Title: TRIM56 (Tripartite motif containing 56) in Sus scrofa

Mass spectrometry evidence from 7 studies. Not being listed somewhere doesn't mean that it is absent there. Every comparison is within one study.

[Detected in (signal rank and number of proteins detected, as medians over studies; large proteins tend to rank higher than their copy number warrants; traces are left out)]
stomach fundus	rank 1500 of 2400 (1 study)
pancreas	rank 2700 of 6900 (1 study)
endometrium	rank 2400 of 5100 (1 study)
jejunum	rank 2300 of 3500 (1 study)
cecum	rank 2400 of 3500 (1 study)
pituitary gland	rank 3600 of 6400 (1 study)
lung	rank 3100 of 4600 (1 study)
pancreatic ductal organoids	rank 4400 of 8300 (1 study)
lung	rank 4100 of 6100 (1 study)